Arabidopsis thaliana spsa1 mutant leaf proteins after 72 h combined chilling and high light versus control

The spsa1 mutant lacks sucrose-phosphate synthase A1, an enzyme that supplies sucrose during cold acclimation. Plants grown for 42 days at 50 µmol/m²/s and 22/18 °C were shifted for 72 h to 5 °C under 300 µmol/m²/s light. Their rosette leaves were compared with those of unstressed mutant plants, both sampled 3 h into the light period.

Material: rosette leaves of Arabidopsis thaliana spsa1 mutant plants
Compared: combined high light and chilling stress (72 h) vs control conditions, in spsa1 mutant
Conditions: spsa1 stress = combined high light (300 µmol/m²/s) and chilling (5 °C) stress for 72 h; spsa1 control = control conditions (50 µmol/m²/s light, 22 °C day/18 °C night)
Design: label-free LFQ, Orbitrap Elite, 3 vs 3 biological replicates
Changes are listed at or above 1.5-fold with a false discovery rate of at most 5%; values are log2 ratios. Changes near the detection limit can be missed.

Of 1343 proteins tested, 8 were higher and none lower in “spsa1 stress” than in “spsa1 control”.

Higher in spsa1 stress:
gene	name	log2 ratio	replicates agreeing
RD29A	Low-temperature-induced 78 kDa protein	+4.2	3/3
COR15A	Protein COLD-REGULATED 15A, chloroplastic	+2.5	3/3
PBP1	PYK10-binding protein 1	+2.3	3/3
RHM1	Trifunctional UDP-glucose 4,6-dehydratase/UDP-4-keto-6-deoxy-D-glucose 3,5-epimerase/UDP-4-keto-L-rhamnose-reductase RHM1	+1.9	3/3
MAM1	Methylthioalkylmalate synthase 1, chloroplastic	+1.8	3/3
FER1	Ferritin-1, chloroplastic	+1.8	3/3
ERD10	Dehydrin ERD10	+1.5	3/3
At1g75040	Pathogenesis-related protein 5	+1.4	3/3

The proteins that rise are typical of cold acclimation: RD29A, COR15A and the dehydrin ERD10. Ferritin-1, which sequesters iron under light and oxidative stress, also increases.